Title: Mouse liver proteome after CGI-58 (Abhd5) antisense knockdown on a choline-deficient high-fat diet

CGI-58, encoded by Abhd5, activates the lipase ATGL and so drives breakdown of triglycerides stored in lipid droplets. Mice fed a choline-deficient, L-amino acid-defined, high-fat diet (CDAHFD), a model of steatohepatitis, received an antisense oligonucleotide (ASO) that lowers Abhd5 mRNA or a control ASO. Whole livers from the two groups were compared by label-free mass spectrometry.

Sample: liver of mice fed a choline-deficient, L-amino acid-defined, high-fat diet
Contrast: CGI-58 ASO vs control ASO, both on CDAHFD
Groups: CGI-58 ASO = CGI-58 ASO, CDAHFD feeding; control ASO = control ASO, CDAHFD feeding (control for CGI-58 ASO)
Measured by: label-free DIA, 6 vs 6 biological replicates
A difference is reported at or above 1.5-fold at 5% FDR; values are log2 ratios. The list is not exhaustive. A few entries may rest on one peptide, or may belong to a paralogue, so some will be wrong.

Of 9038 proteins tested, 89 were higher and 137 lower in “CGI-58 ASO” than in “control ASO”.

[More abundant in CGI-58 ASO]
Glutathione S-transferase A2 (Gsta2/Gsta1): +2.5, 6/6 agree; Glutathione S-transferase Mu 3 (Gstm3): +1.9, 6/6 agree; S-adenosylmethionine-dependent nucleotide dehydratase RSAD2 (Rsad2): +1.5, 6/6 agree; E3 ubiquitin-protein ligase TRIM34A (Trim34a/Trim34b): +1.4, 6/6 agree; NAD(P)H dehydrogenase [quinone] 1 (Nqo1): +1.4, 6/6 agree; Antiviral innate immune response effector IFIT1 (Ifit1): +1.4, 6/6 agree; Interferon-induced protein with tetratricopeptide repeats 3B (Ifit3b): +1.3, 6/6 agree; Tripartite motif-containing 30D (Trim30d): +1.3, 6/6 agree; Fibulin-2 (Fbln2): +1.2, 6/6 agree; PDZ domain-containing protein GIPC2 (Gipc2): +1.2, 4/4 agree; E3 ISG15--protein ligase Herc6 (Herc6): +1.2, 6/6 agree; Interferon-related developmental regulator 1 (Ifrd1): +1.2, 6/6 agree; Ganglioside GM2 activator (Gm2a): +1.2, 6/6 agree; Zinc transporter ZIP4 (Slc39a4): +1.1, 6/6 agree; SPATS2-like protein (Spats2l): +1.1, 6/6 agree; UDP-glucose 6-dehydrogenase (Ugdh): +1.0, 6/6 agree; Neutral amino acid transporter A (Slc1a4): +1.0, 6/6 agree; Interferon-induced protein with tetratricopeptide repeats 3 (Ifit3): +1.0, 6/6 agree; Interferon alpha-inducible protein 27-like protein 2B (Ifi27l2b): +1.0, 6/6 agree; 2'-5'-oligoadenylate synthase-like protein 2 (Oasl2): +0.9, 6/6 agree; Ubiquitin-like protein ISG15 (Isg15): +0.9, 6/6 agree; Nestin (Nes): +0.9, 6/6 agree; ATP-dependent RNA helicase homolog DQX1 (Dqx1): +0.9, 6/6 agree; Glutathione S-transferase Mu 1 (Gstm1): +0.9, 6/6 agree; DExD/H box helicase 60 (Ddx60): +0.9, 6/6 agree; Tripartite motif-containing protein 12A (Trim12a): +0.9, 6/6 agree; Interferon-induced protein 44 (Ifi44): +0.9, 6/6 agree; PHD finger protein 11 (Phf11): +0.9, 6/6 agree; Glutathione S-transferase Mu 4 (Gstm4/Gstm2): +0.9, 6/6 agree.
Tripartite motif-containing 12C (Trim12c): +0.8, 6/6 agree; Cytochrome P450 2A5 (Cyp2a5): +0.8, 6/6 agree; Complement component C1q receptor (Cd93): +0.8, 6/6 agree; Palmitoleoyl-protein carboxylesterase NOTUM (Notum): +0.8, 5/5 agree; Chloride intracellular channel protein 5 (Clic5): +0.8, 6/6 agree; Acyl-coenzyme A amino acid N-acyltransferase 2 (Acnat2): +0.8, 6/6 agree; Interferon-induced protein with tetratricopeptide repeats 2 (Ifit2): +0.8, 6/6 agree; Sterile alpha motif domain-containing protein 9-like (Samd9l): +0.8, 6/6 agree; Solute carrier family 22 member 4 (Slc22a4): +0.7, 3/3 agree; Growth factor receptor-bound protein 10 (Grb10): +0.7, 6/6 agree; Trehalase (Treh): +0.7, 6/6 agree; Carboxylic ester hydrolase (Ces1b): +0.7, 6/6 agree; CBY1-interacting BAR domain-containing protein 1 (Cibar1): +0.7, 4/4 agree; Ubl carboxyl-terminal hydrolase 18 (Usp18): +0.7, 6/6 agree; Coagulation factor XIII A chain (F13a1): +0.7, 6/6 agree; Tapasin (Tapbp): +0.7, 6/6 agree; Receptor-transporting protein 4 (Rtp4): +0.7, 6/6 agree; H-2 class I histocompatibility antigen, L-D alpha chain (H2-L): +0.7, 6/6 agree; CUB domain-containing protein 1 (Cdcp1): +0.7, 6/6 agree; Probable N-acetyltransferase family 8 member 5 (Nat8f5): +0.7, 5/5 agree; V-type proton ATPase 16 kDa proteolipid subunit c (Atp6v0c): +0.7, 6/6 agree; Rho guanine nucleotide exchange factor 16 (Arhgef16): +0.7, 6/6 agree; Aldehyde oxidase 1 (Aox1): +0.7, 5/6 agree; Proteasome subunit beta type-8 (Psmb8): +0.7, 6/6 agree; UPF0711 protein C18orf21 homolog (Q5XFZ0): +0.7, 6/6 agree; Ubiquitin/ISG15-conjugating enzyme E2 L6 (Ube2l6): +0.7, 6/6 agree; Guanylate-binding protein 4 (Gbp4/Gbp6): +0.7, 6/6 agree; H-2 class I histocompatibility antigen, Q9 alpha chain (H2-Q9/H2-Q7): +0.7, 6/6 agree; Antigen peptide transporter 2 (Tap2): +0.7, 6/6 agree.
Noelin (Olfm1): +0.7, 2/2 agree; Epiplakin (Eppk1): +0.7, 6/6 agree; Alkaline phosphatase, tissue-nonspecific isozyme (Alpl): +0.7, 6/6 agree; Peroxidasin homolog (Pxdn): +0.7, 6/6 agree; Lymphocyte antigen 75 (Ly75): +0.7, 6/6 agree; Guanylate-binding protein 6 (Gbp6): +0.7, 6/6 agree; A-kinase anchor protein 12 (Akap12): +0.7, 6/6 agree; Pirin (Pir): +0.7, 6/6 agree; Endothelin receptor type B (Ednrb): +0.7, 6/6 agree; Tripartite motif-containing protein 30A (Trim30a): +0.7, 6/6 agree; Butyrophilin-like protein 9 (Btnl9): +0.6, 6/6 agree; Golgi membrane protein 1 (Golm1): +0.6, 6/6 agree; Proteasome subunit beta type-10 (Psmb10): +0.6, 6/6 agree; H-2 class I histocompatibility antigen, D-37 alpha chain (H2-T23): +0.6, 6/6 agree; H-2 class I histocompatibility antigen, Q8 alpha chain (H2-Q8): +0.6, 6/6 agree; Lysyl oxidase homolog 4 (Loxl4): +0.6, 6/6 agree; Ankyrin repeat domain-containing protein SOWAHB (Sowahb): +0.6, 6/6 agree; H-2 class I histocompatibility antigen, K-B alpha chain (H2-K1): +0.6, 6/6 agree; Antigen peptide transporter 1 (Tap1): +0.6, 6/6 agree; Monocarboxylate transporter 6 (Slc16a5): +0.6, 6/6 agree; Caspase-7 (Casp7): +0.6, 6/6 agree; Rhotekin (Rtkn): +0.6, 6/6 agree; ATP-dependent RNA helicase DHX58 (Dhx58): +0.6, 6/6 agree; Mixed lineage kinase domain-like protein (Mlkl): +0.6, 6/6 agree; Apol9a protein (Apol9a): +0.6, 6/6 agree; Cytochrome P450 2C55 (Cyp2c55): +0.6, 6/6 agree; CD63 antigen (Cd63): +0.6, 6/6 agree; HAUS augmin-like complex subunit 8 (Haus8): +0.6, 6/6 agree; Phosphatidylserine synthase 2 (Ptdss2): +0.6, 6/6 agree.
Actin-binding protein IPP (Ipp): +0.6, 6/6 agree.

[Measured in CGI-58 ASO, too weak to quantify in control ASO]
Actin-related protein 6 (Actr6): 6/6 replicates.

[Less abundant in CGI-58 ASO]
1-acylglycerol-3-phosphate O-acyltransferase ABHD5 (Abhd5): -3.6, 4/4 agree; Alkylglycerol monooxygenase (Agmo): -2.0, 6/6 agree; N-acetylated alpha-linked acidic dipeptidase-like 2 (Naaladl2): -1.8, 6/6 agree; Cytochrome P450 2J6 (Cyp2j6): -1.6, 6/6 agree; L-amino-acid oxidase (Il4i1): -1.6, 5/5 agree; Fibrinogen-like protein 1 (Fgl1): -1.4, 6/6 agree; Partitioning defective 3 homolog B (Pard3b): -1.3, 6/6 agree; All-trans-retinol 13,14-reductase (Retsat): -1.3, 6/6 agree; Immunoglobulin kappa chain variable 8-30 (Igkv8-30): -1.3, 6/6 agree; Plasma alpha-L-fucosidase (Fuca2): -1.2, 3/3 agree; Protein phosphatase 1 regulatory subunit 3G (Ppp1r3g): -1.2, 5/5 agree; Ig kappa chain V-V region NQ5-89.4 (Igkv10-96): -1.2, 5/5 agree; Lysosomal acid phosphatase (Acp2): -1.1, 6/6 agree; WW domain-containing oxidoreductase (Wwox): -1.1, 5/6 agree; Immunoglobulin heavy variable 1-31 (Ighv1-31): -1.1, 6/6 agree; Bis(5'-adenosyl)-triphosphatase (Fhit): -1.1, 6/6 agree; Immunoglobulin kappa chain variable 12-41 (Igkv12-41): -1.1, 6/6 agree; Cytochrome P450 2C39 (Cyp2c39/Cyp2c29): -1.1, 6/6 agree.
Membrane-associated guanylate kinase, WW and PDZ domain-containing protein 1 (Magi1): -1.1, 6/6 agree; Succinyl-CoA:glutarate CoA-transferase (Sugct): -1.1, 6/6 agree; Immunoglobulin heavy constant mu (Ighm): -1.1, 6/6 agree; Eukaryotic translation initiation factor 5 (Eif5): -1.1, 6/6 agree; Proteasome subunit beta type-5 (Psmb5): -1.0, 6/6 agree; Alpha-1-antitrypsin 1-5 (Serpina1e): -1.0, 6/6 agree; Dihydropyrimidine dehydrogenase [NADP(+)] (Dpyd): -1.0, 6/6 agree; FGGY carbohydrate kinase domain-containing protein (Fggy): -1.0, 6/6 agree; Acyl-CoA synthetase short-chain family member 3, mitochondrial (Acss3): -1.0, 6/6 agree; Melanocortin-2 receptor accessory protein (Mrap): -1.0, 5/5 agree; Lysosomal Pro-X carboxypeptidase (Prcp): -0.9, 6/6 agree; Major urinary protein 6 (Mup6/Mup17/Mup18/…): -0.9, 6/6 agree; Hepatic sodium/bile acid cotransporter (Slc10a1): -0.9, 6/6 agree; Cell growth regulator with EF hand domain protein 1 (Cgref1): -0.9, 6/6 agree; Mitochondrial inner membrane protease subunit 2 (Immp2l): -0.9, 6/6 agree; Major urinary protein 21 (Mup21): -0.9, 6/6 agree; Androgen-dependent TFPI-regulating protein (Adtrp): -0.9, 5/5 agree; Mannose-binding protein A (Mbl1): -0.9, 6/6 agree.
Short/branched chain specific acyl-CoA dehydrogenase, mitochondrial (Acadsb): -0.9, 6/6 agree; Acyl-CoA 6-desaturase (Fads2): -0.9, 5/6 agree; Prolactin receptor (Prlr): -0.9, 5/5 agree; Mammalian ependymin-related protein 1 (Epdr1): -0.9, 6/6 agree; Ig heavy chain V-III region U61 (Ighv6-3): -0.9, 6/6 agree; Immunoglobulin kappa variable 6-15 (Igkv6-15): -0.8, 6/6 agree; Cilia- and flagella-associated protein 298 (Cfap298): -0.8, 3/3 agree; Immunoglobulin J chain (Jchain): -0.8, 6/6 agree; Dymeclin (Dym): -0.8, 6/6 agree; Mitochondrial inner membrane protease subunit 1 (Immp1l): -0.8, 6/6 agree; CBP80/20-dependent translation initiation factor (Ctif): -0.8, 6/6 agree; Membrane progesterone receptor epsilon (Paqr9): -0.8, 6/6 agree; Methylated-DNA--protein-cysteine methyltransferase (Mgmt): -0.8, 6/6 agree; APOBEC1 complementation factor (A1cf): -0.8, 6/6 agree; Protein FAM234A (Fam234a): -0.8, 6/6 agree; Protein MTSS 1 (Mtss1): -0.8, 6/6 agree; TOM1-like protein 2 (Tom1l2): -0.8, 6/6 agree; Carboxylesterase 1E (Ces1e): -0.8, 6/6 agree.
Antigen-presenting glycoprotein CD1d1 (Cd1d1): -0.8, 6/6 agree; Cytochrome P450, family 4, subfamily a, polypeptide 32 (Cyp4a32): -0.8, 5/5 agree; Folate receptor beta (Folr2): -0.8, 6/6 agree; Ribokinase (Rbks): -0.8, 6/6 agree; T-cell immunoglobulin and mucin domain-containing protein 4 (Timd4): -0.8, 6/6 agree; Pantetheinase (Vnn1): -0.8, 6/6 agree; Rho GTPase-activating protein 5 (Arhgap5): -0.8, 6/6 agree; 5-aminolevulinate synthase, erythroid-specific, mitochondrial (Alas2): -0.8, 6/6 agree; Tissue alpha-L-fucosidase (Fuca1): -0.8, 6/6 agree; Cytochrome P450 2D9 (Cyp2d9): -0.8, 6/6 agree; C-type lectin domain family 4 member F (Clec4f): -0.8, 6/6 agree; 7-alpha-hydroxycholest-4-en-3-one 12-alpha-hydroxylase (Cyp8b1): -0.8, 6/6 agree; Vesicle transport protein GOT1A (Golt1a): -0.8, 4/4 agree; Leukemia inhibitory factor receptor (Lifr): -0.8, 6/6 agree; Fibrinogen gamma chain (Fgg): -0.8, 6/6 agree; Cytochrome P450 2C37 (Cyp2c37): -0.8, 6/6 agree; Cytochrome P450 26A1 (Cyp26a1): -0.8, 4/4 agree; Cytochrome P450 3A11 (Cyp3a11): -0.7, 6/6 agree.
Sialic acid-binding Ig-like lectin 12 (Siglec12): -0.7, 6/6 agree; Gephyrin (Gphn): -0.7, 6/6 agree; Parathyroid hormone/parathyroid hormone-related peptide receptor (Pth1r): -0.7, 5/5 agree; Fibrinogen alpha chain (Fga): -0.7, 6/6 agree; Cytochrome b-245 light chain (Cyba): -0.7, 6/6 agree; Leucine-rich HEV glycoprotein (Lrg1): -0.7, 6/6 agree; Sphingomyelin phosphodiesterase (Smpd1): -0.7, 6/6 agree; Haloacid dehalogenase-like hydrolase domain-containing protein 2 (Hdhd2): -0.7, 6/6 agree; von Willebrand factor A domain-containing protein 8 (Vwa8): -0.7, 6/6 agree; Nuclear receptor subfamily 2 group C member 2 (Nr2c2): -0.7, 5/5 agree; Myocardin-related transcription factor A (Mrtfa): -0.7, 4/4 agree; Lysosomal phospholipase A and acyltransferase (Pla2g15): -0.7, 6/6 agree; Sorting nexin-29 (Snx29): -0.7, 6/6 agree; Cytochrome P450 3A25 (Cyp3a25): -0.7, 6/6 agree; Complement component C8 beta chain (C8b): -0.7, 6/6 agree; Phosphatidylinositol-binding clathrin assembly protein (Picalm): -0.7, 6/6 agree; Cytidine monophosphate-N-acetylneuraminic acid hydroxylase (Cmah): -0.7, 6/6 agree; Beta-glucuronidase (Gusb): -0.7, 6/6 agree.
GDP-mannose 4,6 dehydratase (Gmds): -0.7, 6/6 agree; Protein diaphanous homolog 2 (Diaph2): -0.7, 6/6 agree; Complement component C8 alpha chain (C8a): -0.7, 6/6 agree; Gamma-glutamyl hydrolase (Ggh): -0.7, 6/6 agree; Immunoglobulin kappa variable 6-13 (Igkv6-13): -0.7, 6/6 agree; Major urinary protein 4 (Mup4/Mup3): -0.7, 6/6 agree; Protein CLEC16A (Clec16a): -0.7, 6/6 agree; Ras-related protein Rab-30 (Rab30): -0.7, 6/6 agree; Carboxylic ester hydrolase (Ces1h): -0.7, 5/5 agree; Vesicle transport through interaction with t-SNAREs homolog 1A (Vti1a): -0.7, 6/6 agree; Scavenger receptor cysteine-rich type 1 protein M130 (Cd163): -0.7, 6/6 agree; D-aminoacyl-tRNA deacylase 1 (Dtd1): -0.7, 6/6 agree; Dipeptidyl peptidase 1 (Ctsc): -0.7, 6/6 agree; Lysosomal acid glucosylceramidase (Gba1): -0.7, 6/6 agree; ORM1-like protein 3 (Ormdl3/Ormdl2): -0.7, 4/4 agree; C-reactive protein (Crp): -0.7, 6/6 agree; Cytochrome P450 2J5 (Cyp2j5): -0.7, 6/6 agree; GDNF family receptor alpha-1 (Gfra1): -0.7, 6/6 agree.
Prolyl endopeptidase FAP (Fap): -0.6, 6/6 agree; Receptor-type tyrosine-protein phosphatase kappa (Ptprk/Ptprm): -0.6, 6/6 agree; Protein transport protein Sec24A (Sec24a): -0.6, 6/6 agree; Pleckstrin homology domain containing, family A member 5 (Plekha5): -0.6, 6/6 agree; Lactosylceramide alpha-2,3-sialyltransferase (St3gal5): -0.6, 6/6 agree; Fibrinogen beta chain (Fgb): -0.6, 6/6 agree; Growth hormone receptor (Ghr): -0.6, 6/6 agree; Epidermal growth factor receptor (Egfr): -0.6, 6/6 agree; C-type lectin domain family 4 member G (Clec4g): -0.6, 6/6 agree; Hepatocyte growth factor receptor (Met): -0.6, 6/6 agree; Carboxypeptidase Q (Cpq): -0.6, 6/6 agree; Serpin A11 (Serpina11): -0.6, 6/6 agree; Carboxylesterase 1F (Ces1f): -0.6, 6/6 agree; Glia-derived nexin (Serpine2): -0.6, 6/6 agree; Protein FRA10AC1 homolog (Fra10ac1): -0.6, 6/6 agree; Mitochondrial peptide methionine sulfoxide reductase (Msra): -0.6, 6/6 agree; Mitochondrial 2-oxodicarboxylate carrier (Slc25a21): -0.6, 6/6 agree; Aquaporin-4 (Aqp4): -0.6, 6/6 agree.
Sodium-dependent phosphate transport protein 3 (Slc17a2): -0.6, 6/6 agree; Transcriptional activator protein Pur-alpha (Pura): -0.6, 6/6 agree; Rab GTPase-activating protein 1-like (Rabgap1l): -0.6, 6/6 agree; Peroxisomal carnitine O-octanoyltransferase (Crot): -0.6, 6/6 agree; Hydroxymethylglutaryl-CoA synthase, mitochondrial (Hmgcs2): -0.6, 6/6 agree; Epidermal growth factor receptor substrate 15 (Eps15): -0.6, 6/6 agree; Adhesion G protein-coupled receptor E4 (Adgre4): -0.6, 6/6 agree; Krueppel-like factor 15 (Klf15): -0.6, 4/4 agree; Hepatic triacylglycerol lipase (Lipc): -0.6, 6/6 agree; Kidney mitochondrial carrier protein 1 (Slc25a30): -0.6, 5/5 agree; Lysosomal protective protein (Ctsa): -0.6, 6/6 agree.

Abhd5 itself falls about 12-fold, confirming knockdown. Among the proteins that rise are glutathione S-transferases and Nqo1, classic antioxidant-response enzymes, along with a set of interferon-stimulated proteins such as Ifit1, Ifit3, Isg15, Rsad2 and Oasl2. Several immunoglobulin chains and the Kupffer-cell marker Timd4 are lower, which may reflect shifts in immune cells within the liver rather than changes in hepatocytes.